Ribosome biogenesis protein WDR12 (WDR12) in Sus scrofa [F1SHE8]

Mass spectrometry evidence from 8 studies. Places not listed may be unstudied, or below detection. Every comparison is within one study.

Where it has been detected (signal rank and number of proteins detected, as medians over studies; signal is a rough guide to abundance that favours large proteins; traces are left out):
- peripheral blood mononuclear cells — rank 1100 of 2800 (1 study)
- pancreatic ductal organoids — rank 1900 of 8300 (1 study)
- anterior pituitary cells — rank 2200 of 6400 (1 study)
- cecum — rank 1900 of 3500 (1 study)
- pancreas — rank 3300 of 6500 (2 studies, 3000 to 3600)
- liver — rank 3400 of 5600 (1 study)
- longissimus dorsi muscle — rank 3300 of 5100 (1 study)

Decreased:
- 6 months vs 0 months old, large-body Lijiang pigs, in longissimus dorsi muscle of large-body Lijiang pigs: 1.8-fold (n=3)